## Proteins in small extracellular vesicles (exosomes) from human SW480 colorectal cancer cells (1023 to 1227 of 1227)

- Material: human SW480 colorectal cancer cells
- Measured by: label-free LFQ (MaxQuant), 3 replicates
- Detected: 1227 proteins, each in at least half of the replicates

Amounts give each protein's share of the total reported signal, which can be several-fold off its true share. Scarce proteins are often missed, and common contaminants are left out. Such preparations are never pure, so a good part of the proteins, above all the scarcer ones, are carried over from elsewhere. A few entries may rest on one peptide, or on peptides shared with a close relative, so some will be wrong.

Plakophilin-4 (PKP4): 26 ppm, usual location: cell junction and desmosome; Ubiquitin-like modifier-activating enzyme 6 (UBA6): 26 ppm, seen in 2 of 3; Acylphosphatase (EC 3.6.1.7) (ACYP1): 26 ppm; Syntenin-2 (SDCBP2): 26 ppm, seen in 2 of 3, usual location: cytoplasm and nucleus; Tyrosine-protein kinase CSK (CSK): 25 ppm, usual location: cytoplasm and cell membrane; 14 kDa phosphohistidine phosphatase (PHPT1): 25 ppm, seen in 2 of 3, usual location: cytoplasm; DNA-dependent protein kinase catalytic subunit (PRKDC): 25 ppm, usual location: nucleus and nucleolus; 1,4-alpha-glucan-branching enzyme (GBE1): 25 ppm; Coatomer subunit beta' (COPB2): 25 ppm, usual location: cytoplasm and cytosol; Metal transporter CNNM3 (CNNM3): 25 ppm, seen in 2 of 3, usual location: cell membrane; Casein kinase II subunit beta (CK II beta) (CSNK2B): 25 ppm, seen in 2 of 3; Ragulator complex protein LAMTOR1 (LAMTOR1): 25 ppm, usual location: lysosome and late endosome membrane; Charged multivesicular body protein 3 (CHMP3): 24 ppm, seen in 2 of 3, usual location: cytoplasm and cytosol; LanC-like protein 1 (LANCL1): 24 ppm; Tubulin--tyrosine ligase-like protein 12 (TTLL12): 24 ppm, usual location: cytoplasm and midbody; Cullin-1 (CUL1): 24 ppm, seen in 2 of 3; Prefoldin subunit 3 (VBP1): 24 ppm, usual location: cytoplasm and nucleus; Phosphoglucomutase-1 (PGM1): 24 ppm, usual location: cytoplasm.
cAMP-dependent protein kinase type I-alpha regulatory subunit (PRKAR1A): 24 ppm, usual location: cell membrane; Heterogeneous nuclear ribonucleoprotein H (HNRNPH1): 24 ppm; Uncharacterized protein KIAA0040 (KIAA0040): 24 ppm, seen in 2 of 3, usual location: membrane; Tensin-4 (TNS4): 24 ppm, usual location: cell junction and focal adhesion; ATP-dependent 6-phosphofructokinase, muscle type (PFKM): 23 ppm, seen in 2 of 3, usual location: cytoplasm; Epididymis luminal protein 189 (DKFZp686J1372): 23 ppm, seen in 2 of 3; Y-box-binding protein 1 (YBX1): 23 ppm, usual location: cytoplasm and nucleus; Tetraspanin-6 (TSPAN6): 23 ppm, seen in 2 of 3, usual location: membrane; FERM, ARHGEF and pleckstrin domain-containing protein 2 (FARP2): 23 ppm; Dynactin subunit 2 (DCTN2): 23 ppm, seen in 2 of 3, usual location: cytoplasm and cytoskeleton; Proteasome assembly chaperone 1 (PSMG1): 23 ppm, usual location: cytoplasm and endoplasmic reticulum; CD2-associated protein (CD2AP): 23 ppm, seen in 2 of 3, usual location: cytoplasm and cytoskeleton; Metastasis-associated in colon cancer protein 1 (MACC1): 23 ppm, seen in 2 of 3, usual location: cytoplasm and nucleus; Coatomer subunit gamma-1 (COPG1): 23 ppm, usual location: cytoplasm and Golgi; RNA transcription, translation and transport factor protein (RTRAF): 23 ppm, usual location: nucleus and cytoplasm; Quinone oxidoreductase (CRYZ): 23 ppm, seen in 2 of 3, usual location: cytoplasm; Transmembrane emp24 domain-containing protein 10 (TMED10): 23 ppm, seen in 2 of 3, usual location: endoplasmic reticulum and Golgi; Tyrosine-protein kinase (EC 2.7.10.2) (TYK2): 22 ppm.
Ras-related protein Rab-6B (RAB6B): 22 ppm, usual location: Golgi and endoplasmic reticulum; NHS-like protein 1 (NHSL1): 22 ppm, seen in 2 of 3; N-acetyl-D-glucosamine kinase (NAGK): 22 ppm; AP-1 complex subunit beta-1 (AP1B1): 22 ppm, seen in 2 of 3, usual location: Golgi and cytoplasmic vesicle; COP9 constitutive photomorphogenic-like protein subunit 4 isoform 2 (COP9 signalosome complex subunit 4) (COPS4): 22 ppm, seen in 2 of 3; Protein disulfide-isomerase (P4HB): 22 ppm, usual location: endoplasmic reticulum and melanosome; Pleckstrin homology-like domain family A member 2 (PHLDA2): 22 ppm, usual location: cytoplasm and membrane; Mitochondrial fission 1 protein (FIS1): 22 ppm, usual location: mitochondrion and peroxisome; Trafficking protein particle complex subunit 3 (TRAPPC3): 22 ppm, usual location: Golgi and endoplasmic reticulum; Eukaryotic translation initiation factor 3 subunit K (EIF3K): 22 ppm, seen in 2 of 3, usual location: nucleus and cytoplasm; Eukaryotic translation initiation factor 3 subunit L (EIF3L): 22 ppm; Thioredoxin reductase 1, cytoplasmic (TXNRD1): 21 ppm, seen in 2 of 3; Cyclin-dependent kinase 5 (CDK5): 21 ppm, usual location: cytoplasm and nucleus; Exocyst complex component (EXOC6): 21 ppm; Protein diaphanous homolog 1 (DIAPH1): 21 ppm, seen in 2 of 3; Membrane-associated progesterone receptor component 1 (PGRMC1): 21 ppm, seen in 2 of 3, usual location: microsome membrane and smooth endoplasmic reticulum membrane; CXXC motif containing zinc binding protein (CZIB): 21 ppm, seen in 2 of 3; Asparagine--tRNA ligase, cytoplasmic (NARS1): 21 ppm, seen in 2 of 3, usual location: cytoplasm.
Adenylosuccinate lyase (ASL) (EC 4.3.2.2) (Adenylosuccinase) (ADSL): 21 ppm, seen in 2 of 3; Serpin H1 (SERPINH1): 21 ppm, usual location: endoplasmic reticulum; Mucin-13 (MUC13): 21 ppm, seen in 2 of 3, usual location: cell membrane and apical cell membrane; Thymidine kinase (EC 2.7.1.21) (TK1): 21 ppm, seen in 2 of 3; Protein arginine N-methyltransferase 1 (PRMT1): 20 ppm, seen in 2 of 3; Ribosome maturation protein SBDS (SBDS): 20 ppm, seen in 2 of 3, usual location: cytoplasm and nucleus; COP9 signalosome complex subunit 5 (COPS5): 20 ppm, usual location: cytoplasm and cytosol; AH receptor-interacting protein (AIP): 20 ppm, usual location: cytoplasm; C2 domain-containing protein 5 (C2CD5): 20 ppm, seen in 2 of 3, usual location: cytoplasmic vesicle membrane and cytoplasm; Phospholipase D1 (PLD1): 20 ppm, usual location: cytoplasm and perinuclear region; Serine/arginine-rich splicing factor 3 (SRSF3): 20 ppm, seen in 2 of 3, usual location: nucleus and cytoplasm; Leucine-rich repeat-containing protein 59 (LRRC59): 20 ppm, usual location: microsome membrane and endoplasmic reticulum; Protein S100-A14 (S100A14): 20 ppm, seen in 2 of 3, usual location: cytoplasm; Eukaryotic translation initiation factor 3 subunit F (EIF3F): 19 ppm, usual location: cytoplasm; Actin-related protein 3B (ACTR3B): 19 ppm, seen in 2 of 3, usual location: cytoplasm and cytoskeleton; COMM domain-containing protein 3 (COMMD3): 19 ppm, usual location: cytoplasm and nucleus; Desmoplakin (DSP): 19 ppm, usual location: cell junction and desmosome; Xaa-Pro dipeptidase (PEPD): 19 ppm, seen in 2 of 3.
Signal recognition particle 14 kDa protein (SRP14): 19 ppm, seen in 2 of 3, usual location: cytoplasm; cAMP-dependent protein kinase catalytic subunit alpha (PRKACA): 19 ppm, seen in 2 of 3, usual location: cytoplasm and cell membrane; Vesicle-associated membrane protein 5 (VAMP5): 19 ppm, seen in 2 of 3, usual location: cell membrane and endomembrane system; Protein SGT1 homolog (SUGT1): 19 ppm, seen in 2 of 3, usual location: cytoplasm and nucleus; E3 ubiquitin-protein ligase HUWE1 (HUWE1): 19 ppm, usual location: cytoplasm and nucleus; Apolipoprotein E (APOE): 19 ppm, seen in 2 of 3, usual location: secreted and extracellular space; Protein MON2 homolog (MON2): 19 ppm, usual location: early endosome membrane; Myotubularin-related protein 1 (MTMR1): 19 ppm, seen in 2 of 3; Mitogen-activated protein kinase kinase kinase kinase 4 (MAP4K4): 19 ppm; Thioredoxin domain-containing protein 12 (TXNDC12): 19 ppm, seen in 2 of 3, usual location: endoplasmic reticulum; Spermidine synthase (SRM): 19 ppm, seen in 2 of 3; Coatomer subunit delta (ARCN1): 19 ppm, seen in 2 of 3, usual location: cytoplasm and Golgi; 40S ribosomal protein S30 (FAU): 19 ppm, seen in 2 of 3; Heme-binding protein 1 (HEBP1): 18 ppm, seen in 2 of 3; dCTP pyrophosphatase 1 (DCTPP1): 18 ppm, seen in 2 of 3, usual location: mitochondrion and nucleus; Vesicle-associated membrane protein 3 (VAMP3): 18 ppm, seen in 2 of 3, usual location: early endosome membrane and recycling endosome membrane; 10 kDa heat shock protein, mitochondrial (HSPE1): 18 ppm, seen in 2 of 3, usual location: mitochondrion; Regulation of nuclear pre-mRNA domain-containing protein 1B (RPRD1B): 18 ppm, seen in 2 of 3, usual location: nucleus.
1-phosphatidylinositol 4,5-bisphosphate phosphodiesterase delta-1 (PLCD1): 18 ppm, seen in 2 of 3; Hsp70-binding protein 1 (HSPBP1): 18 ppm, seen in 2 of 3; Ataxin-10 (ATXN10): 18 ppm, seen in 2 of 3, usual location: cytoplasm and perinuclear region; Unconventional myosin-XVB (MYO15B): 17 ppm; Small ribosomal subunit protein eS27 (RPS27): 17 ppm, seen in 2 of 3, usual location: cytoplasm and nucleus; Alpha-aminoadipic semialdehyde dehydrogenase (ALDH7A1): 17 ppm, seen in 2 of 3; 2'-deoxynucleoside 5'-phosphate N-hydrolase 1 (DNPH1): 17 ppm, seen in 2 of 3; Cysteine and glycine-rich protein 2 (CSRP2): 17 ppm, seen in 2 of 3; Charged multivesicular body protein 1a (CHMP1A): 17 ppm; Serine/threonine-protein phosphatase CPPED1 (CPPED1): 17 ppm, seen in 2 of 3, usual location: cytoplasm; Fe-S cluster assembly protein DRE2 (CIAPIN1): 17 ppm, seen in 2 of 3; Receptor tyrosine kinase-like orphan receptor 2, isoform CRA_b (Tyrosine-protein kinase transmembrane receptor ROR2) (ROR2): 17 ppm; Flap endonuclease 1 (FEN1): 17 ppm, usual location: nucleus and nucleolus; Oxysterol-binding protein 1 (OSBP): 17 ppm, seen in 2 of 3, usual location: cytoplasm and cytosol; UDP-glucose 4-epimerase (GALE): 17 ppm, seen in 2 of 3; Mitochondrial import receptor subunit TOM34 (TOMM34): 17 ppm, seen in 2 of 3, usual location: cytoplasm and mitochondrion; Ras GTPase-activating protein-binding protein 1 (G3BP1): 17 ppm, usual location: cytoplasm and cytosol; Gamma-glutamylcyclotransferase (GGCT): 17 ppm, seen in 2 of 3.
E3 ubiquitin-protein ligase UBR4 (UBR4): 17 ppm, usual location: cytoplasm and cytoskeleton; Allograft inflammatory factor 1-like (AIF1L): 17 ppm, seen in 2 of 3, usual location: cytoplasm and cytoskeleton; Small nuclear ribonucleoprotein Sm D2 (SNRPD2): 17 ppm, usual location: cytoplasm and cytosol; Ubiquitin-like protein ISG15 (ISG15): 17 ppm, usual location: cytoplasm and secreted; Contactin-1 (CNTN1): 17 ppm, seen in 2 of 3, usual location: cell membrane; Calcineurin B homologous protein 1 (CHP1): 16 ppm, usual location: nucleus and cytoplasm; Equilibrative nucleoside transporter 2 (SLC29A2): 16 ppm, seen in 2 of 3, usual location: apical cell membrane and basolateral cell membrane; Inverted formin-2 (INF2): 16 ppm, seen in 2 of 3, usual location: cytoplasm and perinuclear region; Large ribosomal subunit protein eL34 (RPL34): 16 ppm, seen in 2 of 3, usual location: cytoplasm and cytosol; CTD small phosphatase-like protein (CTDSPL): 16 ppm, seen in 2 of 3, usual location: nucleus; Formin-like protein 1 (FMNL1): 16 ppm, seen in 2 of 3, usual location: cytoplasm and cell membrane; GDP-mannose 4,6 dehydratase (GMDS): 16 ppm, seen in 2 of 3; Rho GTPase-activating protein 1 (ARHGAP1): 15 ppm, seen in 2 of 3, usual location: cytoplasm; Citrate synthase (CS): 15 ppm; Phosphatidylinositol 4-kinase alpha (PI4KA): 15 ppm, seen in 2 of 3, usual location: cytoplasm and cell membrane; Phospholipid-transporting ATPase IG (ATP11C): 15 ppm, seen in 2 of 3, usual location: cell membrane and endoplasmic reticulum; Tripeptidyl-peptidase 2 (TPP2): 15 ppm, seen in 2 of 3, usual location: cytoplasm and nucleus; Translocon-associated protein subunit delta (SSR4): 15 ppm, seen in 2 of 3, usual location: endoplasmic reticulum.
V-type proton ATPase subunit (ATP6V0D1): 15 ppm, seen in 2 of 3; Small nuclear ribonucleoprotein Sm D1 (SNRPD1): 15 ppm, usual location: cytoplasm and cytosol; Endoribonuclease LACTB2 (LACTB2): 15 ppm, usual location: mitochondrion; Syndecan-4 (SDC4): 15 ppm, seen in 2 of 3, usual location: membrane and secreted; Vesicular integral-membrane protein VIP36 (LMAN2): 15 ppm, seen in 2 of 3; Transmembrane channel-like protein 6 (TMC6): 14 ppm, usual location: endoplasmic reticulum and Golgi; Phosphoribosylformylglycinamidine synthase (PFAS): 14 ppm, seen in 2 of 3, usual location: cytoplasm; Secretory carrier-associated membrane protein 4 (SCAMP4): 14 ppm, seen in 2 of 3, usual location: membrane; Programmed cell death protein 5 (PDCD5): 14 ppm; MAP/microtubule affinity-regulating kinase 3 (MARK3): 14 ppm, usual location: cell membrane and cell projection; N-alpha-acetyltransferase 15, NatA auxiliary subunit (NAA15): 14 ppm, seen in 2 of 3, usual location: cytoplasm and nucleus; Pannexin-1 (PANX1): 14 ppm, seen in 2 of 3, usual location: cell membrane and endoplasmic reticulum; Peptidyl-prolyl cis-trans isomerase FKBP3 (FKBP3): 14 ppm, seen in 2 of 3, usual location: nucleus; Heme-binding protein 2 (HEBP2): 14 ppm, seen in 2 of 3, usual location: cytoplasm and mitochondrion; Ras-related protein Rab-13 (RAB13): 14 ppm, seen in 2 of 3, usual location: cell membrane and cytoplasmic vesicle membrane; Casein kinase II subunit alpha' (CSNK2A2): 14 ppm, usual location: nucleus and cytoplasm; Glutaredoxin-1 (GLRX): 13 ppm, seen in 2 of 3, usual location: cytoplasm; ATP-dependent RNA helicase DDX1 (DDX1): 13 ppm, seen in 2 of 3, usual location: nucleus and cytoplasm.
E3 ubiquitin-protein ligase RBX1 (RBX1): 13 ppm, seen in 2 of 3, usual location: cytoplasm and nucleus; Protein MTSS 2 (MTSS2): 12 ppm, seen in 2 of 3, usual location: cytoplasm and cell projection; Hypoxia up-regulated protein 1 (HYOU1): 12 ppm, seen in 2 of 3, usual location: endoplasmic reticulum; Hydroxymethylglutaryl-CoA synthase, cytoplasmic (HMGCS1): 12 ppm, seen in 2 of 3, usual location: cytoplasm; Serine/threonine-protein kinase 4 (STK4): 12 ppm, seen in 2 of 3, usual location: cytoplasm and nucleus; Large ribosomal subunit protein eL29 (RPL29): 12 ppm, usual location: cytoplasm; Secretory carrier-associated membrane protein 3 (SCAMP3): 12 ppm, seen in 2 of 3, usual location: membrane; Neprilysin (MME): 12 ppm, usual location: cell membrane; Multifunctional methyltransferase subunit TRM112-like protein (TRMT112): 12 ppm, seen in 2 of 3; Lysine--tRNA ligase (KARS1): 12 ppm, usual location: cytoplasm and cytosol; Eukaryotic translation initiation factor 4 gamma 1 (EIF4G1): 11 ppm, seen in 2 of 3; Coatomer subunit beta (COPB1): 11 ppm, seen in 2 of 3, usual location: cytoplasm and Golgi; Protein phosphatase methylesterase 1 (PPME1): 11 ppm, seen in 2 of 3; Serine/arginine-rich-splicing factor 1 (Splicing factor, arginine/serine-rich 1 (Splicing factor 2, alternate splicing factor), isoform CRA_g) (SRSF1): 11 ppm, seen in 2 of 3; LIM domain only protein 7 (LMO7): 11 ppm; Intraflagellar transport protein 25 homolog (IFT25): 11 ppm, seen in 2 of 3, usual location: cell projection and cilium; Sorting nexin-3 (SNX3): 11 ppm, seen in 2 of 3, usual location: early endosome and cytoplasmic vesicle; U6 snRNA-associated Sm-like protein LSm1 (LSM1): 11 ppm, seen in 2 of 3, usual location: cytoplasm and p-body.
28 kDa heat- and acid-stable phosphoprotein (PDAP1): 11 ppm, seen in 2 of 3; Endothelial differentiation-related factor 1 (EDF1): 11 ppm, seen in 2 of 3, usual location: cytoplasm and nucleus; TBC1 domain family member 10A (TBC1 domain family, member 10A, isoform CRA_e) (TBC1D10A): 11 ppm, seen in 2 of 3; Pyruvate dehydrogenase E1 component subunit beta, mitochondrial (PDHB): 11 ppm, seen in 2 of 3, usual location: mitochondrion; Phosphoribosyl pyrophosphate synthase-associated protein 2 (PRPSAP2): 11 ppm, seen in 2 of 3; Protein mago nashi homolog 2 (MAGOHB): 10 ppm, seen in 2 of 3, usual location: nucleus; Phosphatidylinositol 5-phosphate 4-kinase type-2 alpha (PIP4K2A): 10 ppm, seen in 2 of 3, usual location: cell membrane and nucleus; Attractin (ATRN): 10 ppm, usual location: cell membrane and secreted; Vacuolar protein sorting-associated protein 45 (VPS45): 10 ppm, seen in 2 of 3, usual location: Golgi and endosome membrane; Heterogeneous nuclear ribonucleoprotein R (HNRNPR): 10 ppm, usual location: nucleus and microsome; COP9 signalosome complex subunit 2 (COPS2): 9.9 ppm, seen in 2 of 3, usual location: cytoplasm and nucleus; Phenylalanine--tRNA ligase beta subunit (FARSB): 9.8 ppm, seen in 2 of 3, usual location: cytoplasm; WW domain-binding protein 2 (WBP2): 9.7 ppm, seen in 2 of 3; Heterogeneous nuclear ribonucleoprotein A3 (HNRNPA3): 9.7 ppm, usual location: nucleus; Dedicator of cytokinesis protein 6 (DOCK6): 9.7 ppm, seen in 2 of 3, usual location: cytoplasm and perinuclear region; Acireductone dioxygenase (ADI1): 9.7 ppm, seen in 2 of 3, usual location: cytoplasm and nucleus; Exportin-7 (XPO7): 9.5 ppm, seen in 2 of 3; Beta-adrenergic receptor kinase 1 (GRK2): 9.4 ppm, seen in 2 of 3, usual location: cytoplasm and cell membrane.
Phosphopantothenate--cysteine ligase (PPCS): 9.2 ppm, seen in 2 of 3; Cysteine and histidine-rich domain-containing protein 1 (CHORDC1): 9.2 ppm, seen in 2 of 3; Presenilin-1 (PSEN1): 9 ppm, seen in 2 of 3, usual location: endoplasmic reticulum and Golgi; Endothelin-converting enzyme 1 (cDNA FLJ59212, highly similar to Endothelin-converting enzyme 1 (EC 3.4.24.71)) (ECE1): 8.9 ppm, seen in 2 of 3; L-aminoadipate-semialdehyde dehydrogenase-phosphopantetheinyl transferase (AASDHPPT): 8.9 ppm, seen in 2 of 3, usual location: cytoplasm and cytosol; CCR4-NOT transcription complex subunit 9 (CNOT9): 8.6 ppm, usual location: nucleus and cytoplasm; Stalled ribosome sensor GCN1 (GCN1): 8.6 ppm, usual location: cytoplasm; AP-3 complex subunit mu-1 (AP3M1): 8.2 ppm, seen in 2 of 3, usual location: Golgi and cytoplasmic vesicle membrane; Heterogeneous nuclear ribonucleoprotein A/B (HNRNPAB): 8.2 ppm, seen in 2 of 3; Insulin-like growth factor binding protein 3 isoform b (Insulin-like growth factor-binding protein 3) (IGFBP3): 8 ppm, seen in 2 of 3; Gamma-tubulin complex component 3 (TUBGCP3): 7.7 ppm, seen in 2 of 3, usual location: cytoplasm and cytoskeleton; C-Maf-inducing protein (CMIP): 7.2 ppm, usual location: nucleus and cytoplasm; Receptor-type tyrosine-protein phosphatase gamma (PTPRG): 7.1 ppm, seen in 2 of 3, usual location: membrane; Phosphatidylinositol-binding clathrin assembly protein (PICALM): 6.6 ppm, seen in 2 of 3, usual location: cell membrane and membrane; Small nuclear ribonucleoprotein-associated protein N (SNRPN): 6.6 ppm, seen in 2 of 3; Valine--tRNA ligase (VARS1): 6.3 ppm, seen in 2 of 3; Prominin-1 (PROM1): 6 ppm, seen in 2 of 3, usual location: apical cell membrane and cell projection; Small ribosomal subunit protein eS10 (RPS10): 5.9 ppm, seen in 2 of 3, usual location: cytoplasm and nucleus.
Deoxyuridine 5'-triphosphate nucleotidohydrolase, mitochondrial (DUT): 5.7 ppm, usual location: nucleus and mitochondrion; Small nuclear ribonucleoprotein Sm D3 (SNRPD3): 5.5 ppm, seen in 2 of 3, usual location: cytoplasm and cytosol; Single-stranded DNA-binding protein, mitochondrial (SSBP1): 5.4 ppm, usual location: mitochondrion; Proteasome adapter and scaffold protein ECM29 (ECPAS): 5.1 ppm; Eukaryotic translation initiation factor 3 subunit C (EIF3C): 4.9 ppm, seen in 2 of 3, usual location: cytoplasm; Glutathione S-transferase theta-1 (GSTT1): 4.7 ppm, seen in 2 of 3, usual location: cytoplasm; Peptidyl-prolyl cis-trans isomerase (PPIase) (EC 5.2.1.8) (PPIH): 4.4 ppm, seen in 2 of 3.